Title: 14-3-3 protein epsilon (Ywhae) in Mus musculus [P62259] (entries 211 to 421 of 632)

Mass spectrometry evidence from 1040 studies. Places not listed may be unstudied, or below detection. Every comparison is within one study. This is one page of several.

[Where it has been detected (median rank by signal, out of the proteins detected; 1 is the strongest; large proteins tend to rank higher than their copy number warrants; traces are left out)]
- TtT/GF cells; rank 82 of 2000 (1 study)
- activated CD4+ T cells; rank 130 of 4600 (2 studies, 110 to 140)
- dorsal root ganglion macrophages; rank 81 of 1900 (1 study)
- CD4+ T cells; rank 150 of 6100 (9 studies, middle half 70 to 220)
- intestinal epithelial cells; rank 160 of 7300 (1 study)
- metaphase II oocytes; rank 77 of 1600 (1 study)
- lung tumor-derived cells; rank 81 of 1800 (1 study)
- hepatocellular carcinoma tumor; rank 65 of 1100 (1 study)
- spleen B cells; rank 150 of 5900 (2 studies, 110 to 190)
- pancreas; rank 140 of 4800 (4 studies, 46 to 260)
- LSK hematopoietic stem and progenitor cells; rank 78 of 1500 (1 study)
- ear dermis; rank 90 of 2000 (1 study)
- Hoxb8-FL cells; rank 100 of 2600 (1 study)
- cochlea; rank 73 of 1300 (1 study)
- kidney; rank 140 of 4800 (28 studies, middle half 98 to 250)
- alveolar macrophages; rank 130 of 4000 (1 study)
- colon; rank 120 of 3400 (11 studies, middle half 58 to 180)
- paw skin; rank 180 of 6900 (2 studies, 130 to 230)
- bone marrow neutrophils; rank 130 of 3700 (4 studies, 30 to 230)
- sublingual gland; rank 130 of 3900 (1 study)
- lacrimal gland; rank 83 of 1500 (1 study)
- epididymal white adipose tissue; rank 150 of 4800 (5 studies, 69 to 220)
- extensor digitorum longus muscle; rank 130 of 3400 (2 studies, 100 to 150)
- glomerulus; rank 140 of 4200 (5 studies, 35 to 340)
- RIL-175 cells; rank 97 of 1900 (1 study)
- bone marrow-derived macrophages; rank 130 of 3600 (13 studies, middle half 88 to 170)
- back skin dermis; rank 98 of 1900 (1 study)
- spleen T cells; rank 130 of 3300 (1 study)
- osteoclasts; rank 140 of 3400 (1 study)
- superior mesenteric artery; rank 120 of 2400 (1 study)
- soleus muscle; rank 140 of 3500 (8 studies, middle half 120 to 160)
- activated B cells; rank 210 of 7800 (2 studies, 180 to 240)
- quadriceps muscle; rank 130 of 3100 (3 studies, 95 to 140)
- BMA3.1A7 cells; rank 180 of 5500 (1 study)
- brain interstitial fluid; rank 54 of 510 (1 study)
- macrophages; rank 180 of 5500 (2 studies, 78 to 280)
- reticulocytes; rank 110 of 2000 (1 study)
- Purkinje cells; rank 120 of 2600 (1 study)
- embryonic heart ventricle; rank 55 of 500 (1 study)
- calvaria; rank 170 of 4600 (1 study)
- CT26 cells; rank 110 of 2100 (1 study)
- ileum; rank 99 of 1600 (3 studies, 95 to 230)
- subcutaneous white adipose tissue; rank 200 of 6100 (3 studies, 91 to 280)
- bone marrow; rank 130 of 2600 (5 studies, 23 to 240)
- immortalized macrophages; rank 150 of 3400 (2 studies, 69 to 220)
- C2C12 myotubes; rank 150 of 3700 (4 studies, 37 to 410)
- forearm bone; rank 200 of 6400 (1 study)
- immortalized bone marrow-derived macrophages; rank 170 of 4400 (5 studies, 52 to 330)
- cancer-associated fibroblasts; rank 200 of 5500 (1 study)
- gastrocnemius muscle; rank 130 of 2300 (8 studies, middle half 110 to 190)
- leukemia stem cells; rank 220 of 6100 (2 studies, 150 to 280)
- skin; rank 140 of 2600 (4 studies, 13 to 190)
- kidney tubules; rank 220 of 6100 (2 studies, 210 to 230)
- flexor digitorum brevis muscle; rank 120 of 1700 (1 study)
- pelvis; rank 220 of 6100 (1 study)
- Th17 cells; rank 190 of 4600 (2 studies, 94 to 300)
- right ventricle; rank 200 of 4800 (4 studies, 160 to 290)
- bone marrow monocytes; rank 190 of 4100 (1 study)
- ileum (Mus musculus with Schistosoma mansoni); rank 96 of 1100 (1 study)
- kidney medullary cells; rank 190 of 4200 (1 study)
- tibialis anterior muscle; rank 130 of 1900 (4 studies, 81 to 180)
- distal colon; rank 230 of 6000 (1 study)
- skeletal muscle; rank 170 of 3000 (18 studies, middle half 88 to 240)
- proximal colon; rank 240 of 5900 (1 study)
- jejunum; rank 210 of 4500 (4 studies, 120 to 260)
- MH22a cells; rank 250 of 6300 (1 study)
- muscle stem cells; rank 240 of 5900 (2 studies, 170 to 310)
- hematopoietic stem cells; rank 120 of 1500 (3 studies, 22 to 200)
- middle cerebral artery; rank 100 of 1100 (1 study)
- bone marrow-derived macrophages (Mus musculus with Mycobacterium avium); rank 150 of 2100 (1 study)
- liver endothelial cells; rank 210 of 4100 (1 study)
- left ventricle; rank 220 of 4600 (7 studies, 84 to 350)
- blastocyst; rank 210 of 4200 (5 studies, 98 to 500)
- heart left ventricle; rank 170 of 2500 (8 studies, middle half 140 to 240)
- heart infarct border zone; rank 180 of 2900 (1 study)
- bone marrow-derived dendritic cells; rank 180 of 2900 (2 studies, 90 to 280)
- brown adipose tissue; rank 210 of 3800 (12 studies, middle half 110 to 270)
- heart; rank 200 of 3300 (39 studies, middle half 160 to 240)
- mast cells; rank 280 of 6600 (1 study)
- N9 microglia; rank 280 of 6300 (1 study)
- colon tuft cells; rank 100 of 830 (1 study)
- monocytic MDSCs; rank 150 of 1900 (1 study)
- lung neutrophils; rank 220 of 4000 (2 studies, 100 to 350)
- cornea; rank 110 of 1000 (2 studies, 91 to 130)
- renal proximal tubule cells; rank 160 of 2000 (1 study)
- T cells; rank 260 of 5100 (4 studies, 110 to 420)
- PMJ2-R cells; rank 70 of 370 (1 study)
- colon crypt stem cells; rank 150 of 1600 (1 study)
- bone marrow myeloid cells; rank 65 of 300 (1 study)
- small mesenteric artery; rank 120 of 1100 (1 study)
- gonadal white adipocytes; rank 340 of 7600 (1 study)
- synovial fluid; rank 170 of 2000 (1 study)
- liver; rank 260 of 4300 (99 studies, middle half 160 to 400)
- marginal zone B cells; rank 280 of 4900 (1 study)
- splenic marginal zone B cells; rank 280 of 4900 (1 study)
- bronchoalveolar lavage fluid; rank 110 of 690 (4 studies, 52 to 250)
- colon secretory progenitor cells; rank 140 of 1100 (1 study)
- abscess interface (Mus musculus with Staphylococcus aureus); rank 190 of 2200 (1 study)
- cardiomyocytes; rank 180 of 1800 (3 studies, 160 to 250)
- right atrium; rank 310 of 5500 (2 studies, 110 to 500)
- triceps brachii muscle; rank 190 of 2000 (1 study)
- cerebral microvessels; rank 200 of 2300 (1 study)
- femur; rank 250 of 3700 (2 studies, 210 to 300)
- B cells; rank 330 of 6000 (3 studies, 180 to 470)
- gonadal white adipose tissue; rank 140 of 1000 (1 study)
- E0771 cells; rank 330 of 6000 (1 study)
- Neuro-2a cells; rank 360 of 6900 (3 studies, 100 to 420)
- left atrium; rank 310 of 5300 (2 studies, 95 to 530)
- dentate gyrus; rank 260 of 3800 (2 studies, 130 to 400)
- induced regulatory T cells; rank 270 of 3800 (1 study)
- colon absorptive progenitor cells; rank 180 of 1600 (1 study)
- Pfa1 embryonic fibroblasts; rank 200 of 1900 (1 study)
- naive CD8+ T cells; rank 310 of 4700 (2 studies, 240 to 380)
- gastric epithelial cells; rank 300 of 4400 (1 study)
- cornea (Mus musculus with Homo sapiens); rank 130 of 830 (1 study)
- J774A.1 cells; rank 270 of 3200 (2 studies, 250 to 290)
- colon enterocytes; rank 190 of 1500 (1 study)
- hepatocytes; rank 300 of 3900 (5 studies, 280 to 1300)
- splenic CD4+ T cells; rank 200 of 1700 (1 study)
- small intestine epithelium; rank 330 of 4200 (2 studies, 190 to 460)
- kidney cortex; rank 210 of 1700 (2 studies, 200 to 210)
- NSC-34 cells; rank 400 of 6300 (1 study)
- saliva; rank 270 of 2700 (1 study)
- pancreatic beta cells; rank 270 of 2700 (2 studies, 86 to 450)
- naive CD4+ T cells; rank 330 of 3500 (4 studies, 190 to 720)
- IMG microglial cells; rank 500 of 7700 (2 studies, 280 to 720)
- somatosensory cortex; rank 91 of 250 (1 study)
- Y1 cells; rank 340 of 3400 (1 study)
- aortic arch; rank 240 of 1700 (3 studies, 130 to 470)
- kidney abscess (Mus musculus with Staphylococcus aureus); rank 280 of 2100 (1 study)
- amniotic fluid; rank 140 of 530 (1 study)
- liver-recruited macrophages; rank 420 of 4600 (1 study)
- bone marrow-derived dendritic cells (Mus musculus with Murine coronavirus); rank 310 of 2600 (1 study)
- colon epithelial cells; rank 430 of 4700 (5 studies, 41 to 720)
- seminal vesicle; rank 150 of 560 (1 study)
- kidney (Mus musculus with Mouse kidney parvovirus); rank 290 of 2100 (1 study)
- skeletal muscle fibers; rank 250 of 1500 (3 studies, 140 to 310)
- lymph node fibroblastic reticular cells; rank 350 of 2800 (1 study)
- pulmonary artery smooth muscle cells; rank 340 of 2200 (1 study)
- tear fluid; rank 270 of 1300 (2 studies, 240 to 300)
- sperm; rank 490 of 4200 (3 studies, 210 to 530)
- plantaris muscle; rank 130 of 300 (1 study)
- cerebrospinal fluid; rank 250 of 900 (8 studies, middle half 210 to 300)
- ascites; rank 330 of 1500 (2 studies, 190 to 480)
- blood myeloid cells; rank 690 of 6000 (1 study)
- muscle-tendon junction; rank 520 of 3400 (1 study)
- MC3T3 cells; rank 200 of 480 (1 study)
- tendon; rank 510 of 3000 (2 studies, 500 to 520)
- colon epithelium (Mus musculus with Citrobacter rodentium); rank 830 of 6300 (1 study)
- thoracic aorta; rank 720 of 4400 (2 studies, 480 to 960)
- blood plasma; rank 350 of 960 (5 studies, 230 to 580)
- aortic root; rank 560 of 2400 (1 study)
- urine; rank 300 of 610 (4 studies, 260 to 450)
- intestinal smooth muscle; rank 420 of 960 (1 study)
- J774A.1 cells (Mus musculus with Mycobacterium smegmatis); rank 280 of 430 (1 study)
- intestinal villus; rank 430 of 1000 (1 study)
- lineage-negative bone marrow cells; rank 910 of 4000 (1 study)
- feces; rank 460 of 990 (1 study)
- intestinal crypt (Paneth cell-enriched); rank 470 of 1000 (1 study)
- intestinal crypts; rank 940 of 3800 (2 studies, 850 to 1000)
- blood serum; rank 430 of 680 (2 studies, 350 to 520)
- cardiac endothelial cells; rank 900 of 2100 (1 study)
- primary hepatocytes; rank 1400 of 4900 (2 studies, 1300 to 1600)
- cecal contents (microbial community with Mus musculus); rank 890 of 1800 (1 study)

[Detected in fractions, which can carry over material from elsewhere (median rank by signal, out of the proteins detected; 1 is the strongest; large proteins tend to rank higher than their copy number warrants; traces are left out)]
- cortical neuron neurites, neurites; rank 4 of 4500 (1 study)
- cortical cultures, culture medium (Mus musculus with Human alphaherpesvirus 1); rank 5 of 2600 (1 study)
- hippocampus, cytosol; rank 9 of 7800 (1 study)
- cerebral cortex, cytosol; rank 10 of 8200 (1 study)
- cortical neuron soma, soma; rank 10 of 5800 (1 study)
- gonadal white adipocytes, culture medium; rank 12 of 6900 (1 study)
- cortical cultures, culture medium; rank 8 of 2500 (1 study)
- C2C12 cells, cytoplasm; rank 22 of 6900 (1 study)
- embryonic stem cells, cytosol; rank 16 of 3300 (1 study)
- brain endothelial cells, extracellular vesicles; rank 23 of 4900 (1 study)
- mesothelial cells, cytosol; rank 22 of 4200 (1 study)
- MIN6 cells, culture medium; rank 12 of 1100 (1 study)
- cerebral cortex, synaptosomes; rank 30 of 6400 (2 studies, 11 to 50)
- hippocampus, soluble fraction; rank 15 of 1500 (1 study)
- stem cells, chromatin; rank 26 of 4300 (1 study)
- astrocytes, culture medium; rank 25 of 3400 (1 study)
- brain and spinal cord, myelin; rank 29 of 4400 (1 study)
- 9091 pancreatic cancer cells, culture medium; rank 23 of 2700 (1 study)
- striatum synaptosomes, synaptosomes; rank 23 of 2500 (1 study)
- pancreas, soluble fraction; rank 35 of 4000 (1 study)
- cortical neurons, axons; rank 19 of 1100 (1 study)
- primary myoblasts, cytoplasm; rank 39 of 3800 (1 study)
- striatum, extracellular vesicles; rank 18 of 790 (1 study)
- T-cell blasts, T-cell immunological synaptosomes; rank 37 of 3300 (1 study)
- primary neurons, culture medium; rank 14 of 470 (1 study)
- striatum, synaptosomes; rank 45 of 4300 (2 studies, 36 to 54)
- MC38 cells, culture medium; rank 29 of 1800 (1 study)
- Melan-a cells, culture medium; rank 21 of 850 (1 study)
- brain, synaptoneurosomes; rank 48 of 4300 (1 study)
- E0771 LM2 cells, plasma membrane; rank 43 of 3300 (1 study)
- pancreatic cancer cells, culture medium; rank 40 of 2800 (1 study)
- T-cell blasts, exosomes; rank 43 of 3100 (1 study)
- cancer-associated fibroblasts, culture medium; rank 46 of 3400 (1 study)
- TKE2 cells, extracellular vesicles; rank 29 of 1200 (1 study)
- 8661 pancreatic cancer cells, culture medium; rank 45 of 2600 (1 study)
- striatum, synaptic membranes; rank 46 of 2700 (2 studies, 39 to 52)
- spinal cord, insoluble fraction; rank 59 of 3800 (1 study)
- inferior colliculus, synaptosome-enriched P2 fraction; rank 67 of 4700 (1 study)
- Tm1 cells, culture medium; rank 30 of 940 (1 study)
- cerebellar neurons, axons; rank 33 of 1100 (1 study)
- Renca cells, extracellular vesicles; rank 29 of 840 (1 study)
- hippocampus, FACS-sorted mossy fiber synaptosomes; rank 51 of 2400 (1 study)
- cerebral cortex, synaptoneurosomes; rank 82 of 5500 (2 studies, 47 to 120)
- SCLC cells, extracellular vesicles; rank 53 of 2300 (1 study)
- T cells, extracellular vesicles; rank 28 of 620 (1 study)
- hippocampus, synaptosomes; rank 72 of 3900 (6 studies, 16 to 150)
- brain microvessels, microvascular fragments; rank 110 of 9100 (1 study)